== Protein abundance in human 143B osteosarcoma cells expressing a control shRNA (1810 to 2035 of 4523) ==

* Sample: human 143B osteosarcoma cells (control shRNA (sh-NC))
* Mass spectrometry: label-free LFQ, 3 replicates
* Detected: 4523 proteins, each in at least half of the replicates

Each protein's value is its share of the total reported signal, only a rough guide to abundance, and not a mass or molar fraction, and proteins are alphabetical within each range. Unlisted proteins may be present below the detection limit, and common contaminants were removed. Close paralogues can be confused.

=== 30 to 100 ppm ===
Gene	Accession	Name
AAGAB	Q6PD74	Alpha- and gamma-adaptin-binding protein p34
ADD1	P35611	Alpha-adducin
AFDN	P55196	Afadin
AKAP8L	Q9ULX6	A-kinase anchor protein 8-like
ALDH16A1	Q8IZ83	Aldehyde dehydrogenase family 16 member A1
ALDH2	P05091	Aldehyde dehydrogenase, mitochondrial
AMPD2	Q01433	AMP deaminase 2
AP3D1	O14617	AP-3 complex subunit delta-1
AP3M1	Q9Y2T2	AP-3 complex subunit mu-1
AP3S1	Q92572	AP-3 complex subunit sigma-1
APOBEC3B	Q9UH17	DNA dC->dU-editing enzyme APOBEC-3B
ARHGDIB	P52566	Rho GDP-dissociation inhibitor 2
ARID1A	O14497	AT-rich interactive domain-containing protein 1A
ARMC6	Q6NXE6	Armadillo repeat-containing protein 6
ARPP19	P56211	cAMP-regulated phosphoprotein 19
ATG3	Q9NT62	Ubiquitin-like-conjugating enzyme ATG3
ATP6V1E1	P36543	V-type proton ATPase subunit E 1
BAG3	O95817	BAG family molecular chaperone regulator 3
BLMH	Q13867	Bleomycin hydrolase
BPNT1	O95861	3'(2'),5'-bisphosphate nucleotidase 1
BUD31	P41223	Protein BUD31 homolog
CAP2	P40123	Adenylyl cyclase-associated protein 2
CAPZA2	P47755	F-actin-capping protein subunit alpha-2
CD151	P48509	CD151 antigen
CD2AP	Q9Y5K6	CD2-associated protein
CHMP3	Q9Y3E7	Charged multivesicular body protein 3
CIP2A	Q8TCG1	Protein CIP2A
CLPB	Q9H078	Mitochondrial disaggregase
COASY	Q13057	Bifunctional coenzyme A synthase
COMMD3	Q9UBI1	COMM domain-containing protein 3
COPS7B	Q9H9Q2	COP9 signalosome complex subunit 7b
CORO7	P57737	Coronin-7
CREB1/ATF1	P16220	Cyclic AMP-responsive element-binding protein 1
CRNKL1	Q9BZJ0	Crooked neck-like protein 1
CSK	P41240	Tyrosine-protein kinase CSK
CSTF1	Q05048	Cleavage stimulation factor subunit 1
CSTF2T	Q9H0L4	Cleavage stimulation factor subunit 2 tau variant
CUL3	Q13618	Cullin-3
CWC15	Q9P013	Spliceosome-associated protein CWC15 homolog
DCPS	Q96C86	m7GpppX diphosphatase
DDX20	Q9UHI6	Probable ATP-dependent RNA helicase DDX20
DDX23	Q9BUQ8	Probable ATP-dependent RNA helicase DDX23
DDX24	Q9GZR7	ATP-dependent RNA helicase DDX24
DDX52	Q9Y2R4	Probable ATP-dependent RNA helicase DDX52
DDX56	Q9NY93	Probable ATP-dependent RNA helicase DDX56
DHX36	Q9H2U1	ATP-dependent DNA/RNA helicase DHX36
DIAPH1	O60610	Protein diaphanous homolog 1
DICER1	Q9UPY3	Endoribonuclease Dicer
DIMT1	Q9UNQ2	Dimethyladenosine transferase
DNAJC11	Q9NVH1	DnaJ homolog subfamily C member 11
DOCK7	Q96N67	Dedicator of cytokinesis protein 7
DPP3	Q9NY33	Dipeptidyl peptidase 3
EHBP1	Q8NDI1	EH domain-binding protein 1
EIF1AD	Q8N9N8	Probable RNA-binding protein EIF1AD
EIF2AK2	P19525	Interferon-induced, double-stranded RNA-activated protein kinase
EMC1	Q8N766	ER membrane protein complex subunit 1
EMC7	Q9NPA0	Endoplasmic reticulum membrane protein complex subunit 7
ENY2	Q9NPA8	Transcription and mRNA export factor ENY2
ERBIN	Q96RT1	Erbin
ERCC2	P18074	General transcription and DNA repair factor IIH helicase subunit XPD
ERLIN1	O75477	Erlin-1
EXOC4	Q96A65	Exocyst complex component 4
EXOSC2	Q13868	Exosome complex component RRP4
FAM50A	Q14320	Protein FAM50A
FAM91A1	Q658Y4	Protein FAM91A1
FDPS	P14324	Farnesyl pyrophosphate synthase
FHL2	Q14192	Four and a half LIM domains protein 2
FKBP2	P26885	Peptidyl-prolyl cis-trans isomerase FKBP2
FMNL2	Q96PY5	Formin-like protein 2
FOCAD	Q5VW36	Focadhesin
FRYL	O94915	Protein furry homolog-like
GALE	Q14376	UDP-glucose 4-epimerase
GFUS	Q13630	GDP-L-fucose synthase
GLG1	Q92896	Golgi apparatus protein 1
GMPPA	Q96IJ6	Mannose-1-phosphate guanylyltransferase regulatory subunit alpha
GSDMD	P57764	Gasdermin-D
HAX1	O00165	HCLS1-associated protein X-1
HCFC1	P51610	Host cell factor 1
HLA-A	P04439	HLA class I histocompatibility antigen, A alpha chain
HMGA2	P52926	High mobility group protein HMGI-C
HMGCS1	Q01581	Hydroxymethylglutaryl-CoA synthase, cytoplasmic
HMMR	O75330	Hyaluronan mediated motility receptor
HOOK3	Q86VS8	Protein Hook homolog 3
IK	Q13123	Protein Red
ILK	Q13418	Scaffold protein ILK
IMP3	Q9NV31	U3 small nucleolar ribonucleoprotein protein IMP3
IMPA1	P29218	Inositol monophosphatase 1
IREB2	P48200	Iron-responsive element-binding protein 2
KCTD15	Q96SI1	BTB/POZ domain-containing protein KCTD15
KNTC1	P50748	Kinetochore-associated protein 1
KRR1	Q13601	KRR1 small subunit processome component homolog
LIMA1	Q9UHB6	LIM domain and actin-binding protein 1
LRPAP1	P30533	Alpha-2-macroglobulin receptor-associated protein
LSM14B	Q9BX40	Protein LSM14 homolog B
LYPLA2	O95372	Acyl-protein thioesterase 2
LZIC	Q8WZA0	Protein LZIC
LZTFL1	Q9NQ48	Leucine zipper transcription factor-like protein 1
MAD2L1	Q13257	Mitotic spindle assembly checkpoint protein MAD2A
MARCHF5	Q9NX47	E3 ubiquitin-protein ligase MARCHF5
MDC1	Q14676	Mediator of DNA damage checkpoint protein 1
METAP2	P50579	Methionine aminopeptidase 2
MOV10	Q9HCE1	Helicase MOV-10
MPDZ	O75970	Multiple PDZ domain protein
MRPL11	Q9Y3B7	Large ribosomal subunit protein uL11m
MRPL21	Q7Z2W9	Large ribosomal subunit protein bL21m
MRPL3	P09001	Large ribosomal subunit protein uL3m
MRPL37	Q9BZE1	Large ribosomal subunit protein mL37
MRPL41	Q8IXM3	Large ribosomal subunit protein mL41
MRPL44	Q9H9J2	Large ribosomal subunit protein mL44
MRPL45	Q9BRJ2	Large ribosomal subunit protein mL45
MRPL58	Q14197	Large ribosomal subunit protein mL62
MRPS18B	Q9Y676	Small ribosomal subunit protein mS40
MRPS28	Q9Y2Q9	Small ribosomal subunit protein bS1m
MRPS35	P82673	Small ribosomal subunit protein mS35
MRPS6	P82932	Small ribosomal subunit protein bS6m
MRPS9	P82933	Small ribosomal subunit protein uS9m
MSRA	Q9UJ68	Mitochondrial peptide methionine sulfoxide reductase
MXRA7	P84157	Matrix-remodeling-associated protein 7
NAE1	Q13564	NEDD8-activating enzyme E1 regulatory subunit
NBN	O60934	Nibrin
NDUFA12	Q9UI09	NADH dehydrogenase [ubiquinone] 1 alpha subcomplex subunit 12
NDUFB10	O96000	NADH dehydrogenase [ubiquinone] 1 beta subcomplex subunit 10
NDUFB3	O43676	NADH dehydrogenase [ubiquinone] 1 beta subcomplex subunit 3
NDUFB4	O95168	NADH dehydrogenase [ubiquinone] 1 beta subcomplex subunit 4
NDUFS8	O00217	NADH dehydrogenase [ubiquinone] iron-sulfur protein 8, mitochondrial
NFU1	Q9UMS0	NFU1 iron-sulfur cluster scaffold homolog, mitochondrial
NIPSNAP1	Q9BPW8	Protein NipSnap homolog 1
NNMT	P40261	Nicotinamide N-methyltransferase
NOL10	Q9BSC4	Nucleolar protein 10
NOL6	Q9H6R4	Nucleolar protein 6
NOP10	Q9NPE3	H/ACA ribonucleoprotein complex subunit 3
NPTN	Q9Y639	Neuroplastin
NRDC	O43847	Nardilysin
NUMB	P49757	Protein numb homolog
NUP107	P57740	Nuclear pore complex protein Nup107
NUP188	Q5SRE5	Nucleoporin NUP188
NUP210	Q8TEM1	Nuclear pore membrane glycoprotein 210
NUP35	Q8NFH5	Nucleoporin NUP35
NUP37	Q8NFH4	Nucleoporin Nup37
NUP50	Q9UKX7	Nuclear pore complex protein Nup50
OGT	O15294	UDP-N-acetylglucosamine--peptide N-acetylglucosaminyltransferase 110 kDa subunit
OSTF1	Q92882	Osteoclast-stimulating factor 1
PACSIN2	Q9UNF0	Protein kinase C and casein kinase substrate in neurons protein 2
PARVA	Q9NVD7	Alpha-parvin
PCYT1A	P49585	Choline-phosphate cytidylyltransferase A
PDLIM4	P50479	PDZ and LIM domain protein 4
PLEKHG4	Q58EX7	Puratrophin-1
PLOD3	O60568	Multifunctional procollagen lysine hydroxylase and glycosyltransferase LH3
PMPCB	O75439	Mitochondrial-processing peptidase subunit beta
POLE3	Q9NRF9	DNA polymerase epsilon subunit 3
POLR1A	O95602	DNA-directed RNA polymerase I subunit RPA1
POLR1C	O15160	DNA-directed RNA polymerases I and III subunit RPAC1
PPP1R2	P41236	Protein phosphatase inhibitor 2
PPP2R5E	Q16537	Serine/threonine-protein phosphatase 2A 56 kDa regulatory subunit epsilon isoform
PPT1	P50897	Palmitoyl-protein thioesterase 1
PQBP1	O60828	Polyglutamine-binding protein 1
PRMT3	O60678	Protein arginine N-methyltransferase 3
PRPF4	O43172	U4/U6 small nuclear ribonucleoprotein Prp4
PSME4	Q14997	Proteasome activator complex subunit 4
PURA	Q00577	Transcriptional activator protein Pur-alpha
PUS1	Q9Y606	Pseudouridylate synthase 1 homolog
PYM1	Q9BRP8	Partner of Y14 and mago
QNG1	Q5T6V5	Queuosine 5'-phosphate N-glycosylase/hydrolase
RAB3GAP1	Q15042	Rab3 GTPase-activating protein catalytic subunit
RAB5A	P20339	Ras-related protein Rab-5A
RAD21	O60216	Double-strand-break repair protein rad21 homolog
RAI14	Q9P0K7	Ankycorbin
RBM22	Q9NW64	Pre-mRNA-splicing factor RBM22
RFC1	P35251	Replication factor C subunit 1
RIF1	Q5UIP0	Telomere-associated protein RIF1
RNF20	Q5VTR2	E3 ubiquitin-protein ligase BRE1A
RTTN	Q86VV8	Rotatin
SAAL1	Q96ER3	Protein SAAL1
SACM1L	Q9NTJ5	Phosphatidylinositol-3-phosphatase SAC1
SACS	Q9NZJ4	Sacsin
SCFD1	Q8WVM8	Sec1 family domain-containing protein 1
SEC16A	O15027	Protein transport protein Sec16A
SEC31A	O94979	Protein transport protein Sec31A
SEC63	Q9UGP8	Translocation protein SEC63 homolog
SEH1L	Q96EE3	Nucleoporin SEH1
SERF2	P84101	Small EDRK-rich factor 2
SKIC8	Q9GZS3	Superkiller complex protein 8
SLC4A7	Q9Y6M7	Sodium bicarbonate cotransporter 3
SMN1	Q16637	Survival motor neuron protein
SMU1	Q2TAY7	WD40 repeat-containing protein SMU1
SNX6	Q9UNH7	Sorting nexin-6
SPC24	Q8NBT2	Kinetochore protein Spc24
SPCS2	Q15005	Signal peptidase complex subunit 2
SRP19	P09132	Signal recognition particle 19 kDa protein
STAG1	Q8WVM7	Cohesin subunit SA-1
STEAP3	Q658P3	Metalloreductase STEAP3
STK26	Q9P289	Serine/threonine-protein kinase 26
SUN1	O94901	SUN domain-containing protein 1
TBC1D13	Q9NVG8	TBC1 domain family member 13
TBL1XR1	Q9BZK7	F-box-like/WD repeat-containing protein TBL1XR1
TECR	Q9NZ01	Very-long-chain enoyl-CoA reductase
TIMM10	P62072	Mitochondrial import inner membrane translocase subunit Tim10
TIMM23/TIMM23B	O14925	Mitochondrial import inner membrane translocase subunit Tim23
TIMM8B	Q9Y5J9	Mitochondrial import inner membrane translocase subunit Tim8 B
TM9SF4	Q92544	Transmembrane 9 superfamily member 4
TMCO1	Q9UM00	Calcium load-activated calcium channel
TMED4	Q7Z7H5	Transmembrane emp24 domain-containing protein 4
TNPO3	Q9Y5L0	Transportin-3
TOMM5	Q8N4H5	Mitochondrial import receptor subunit TOM5 homolog
TPM2	P07951	Tropomyosin beta chain
TPX2	Q9ULW0	Targeting protein for Xklp2
TRIM33	Q9UPN9	E3 ubiquitin-protein ligase TRIM33
TRIP10	Q15642	Cdc42-interacting protein 4
TRIP12	Q14669	E3 ubiquitin-protein ligase TRIP12
TSFM	P43897	Elongation factor Ts, mitochondrial
TSR1	Q2NL82	Pre-rRNA-processing protein TSR1 homolog
TST	Q16762	Thiosulfate sulfurtransferase
TTN	Q8WZ42	Titin
TUBGCP2	Q9BSJ2	Gamma-tubulin complex component 2
TXNDC9	O14530	Thioredoxin domain-containing protein 9
UBA5	Q9GZZ9	Ubiquitin-like modifier-activating enzyme 5
UBLCP1	Q8WVY7	Ubiquitin-like domain-containing CTD phosphatase 1
UBR1	Q8IWV7	E3 ubiquitin-protein ligase UBR1
UBXN7	O94888	UBX domain-containing protein 7
UFD1	Q92890	Ubiquitin recognition factor in ER-associated degradation protein 1
UQCRFS1/UQCRFS1P1	P47985	Cytochrome b-c1 complex subunit Rieske, mitochondrial
USP39	Q53GS9	Ubiquitin carboxyl-terminal hydrolase 39
UTP20	O75691	Small subunit processome component 20 homolog
WDR3	Q9UNX4	WD repeat-containing protein 3
WRNIP1	Q96S55	ATPase WRNIP1
ZC3H15	Q8WU90	Zinc finger CCCH domain-containing protein 15